**Gm10250 in Mus musculus**

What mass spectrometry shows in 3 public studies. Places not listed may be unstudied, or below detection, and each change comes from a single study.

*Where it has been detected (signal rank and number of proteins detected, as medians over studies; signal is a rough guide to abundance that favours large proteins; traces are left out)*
- tendon  #950 of 2300 (1 study)

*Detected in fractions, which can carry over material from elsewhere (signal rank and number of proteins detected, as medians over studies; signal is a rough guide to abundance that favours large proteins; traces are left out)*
- bone marrow-derived dendritic cells, phagosomes  #330 of 2300 (1 study)

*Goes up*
- C2C12 mouse myoblast cells | Zbed6 knockout vs wild type | 1.8-fold